# Structural maintenance of chromosomes protein (Smc2) in Rattus norvegicus

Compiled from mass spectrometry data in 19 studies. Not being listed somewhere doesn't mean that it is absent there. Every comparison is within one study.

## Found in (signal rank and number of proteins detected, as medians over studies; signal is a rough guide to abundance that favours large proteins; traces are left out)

- R28 cells: rank 130 of 4200 (1 study)
- heart primordium: rank 480 of 7200 (1 study)
- INS-1 cells: rank 460 of 5000 (1 study)
- primitive heart tube: rank 570 of 7100 (1 study)
- thymus: rank 540 of 3800 (1 study)
- astrocytes: rank 590 of 3700 (1 study)
- RCS cells: rank 920 of 3400 (1 study)
- INS-1E cells: rank 1500 of 6300 (2 studies, 1000 to 1900)
- spermatids: rank 1300 of 4200 (1 study)
- cardiomyocytes: rank 1600 of 5500 (1 study)
- spermatocytes: rank 1600 of 4300 (1 study)
- Sertoli cells: rank 2000 of 4400 (1 study)
- oligodendrocyte precursor cells: rank 2000 of 3400 (1 study)
- NR8383 cells: rank 2800 of 6000 (1 study)
- PC12 cells: rank 2300 of 3900 (1 study)
- spinal cord: rank 3800 of 7100 (1 study)
- cultured neuronal cells: rank 3700 of 6300 (1 study)

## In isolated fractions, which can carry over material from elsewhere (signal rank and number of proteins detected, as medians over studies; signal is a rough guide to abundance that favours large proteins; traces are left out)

- INS-1E cells, membranes: rank 1300 of 9300 (1 study)
- L6 myoblasts, membranes: rank 1100 of 6200 (1 study)
- INS-1E cells, cytoplasm: rank 1500 of 6800 (1 study)
- INS-1E cells, nucleus: rank 2600 of 9300 (1 study)

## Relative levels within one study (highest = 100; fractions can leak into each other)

- fractions of INS-1E cells: membranes 100, cytoplasm 97, whole 64, nucleus 40

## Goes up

- colonic epithelial cells isolated from male Wistar Munich rats | bile acid diet (1% w/w, 10 days) vs control diet | 1.4-fold (n=5)
- neonatal rat ventricular myocytes in culture | Tbx18 transduction vs GFP transduction | 1.7-fold (n=5)

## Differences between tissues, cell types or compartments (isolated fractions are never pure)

- femoral bone tissue of rats | defect callus with scaffold vs contralateral bone, non-diabetic rats, 21 days | 1.6-fold lower (n=4)
- femoral bone tissue of rats | defect callus with scaffold vs contralateral bone, diabetic rats, 21 days | 2.1-fold lower (n=4)
- Rattus norvegicus INS-1E cells | nucleus vs total lysate | 1.6-fold lower (n=3)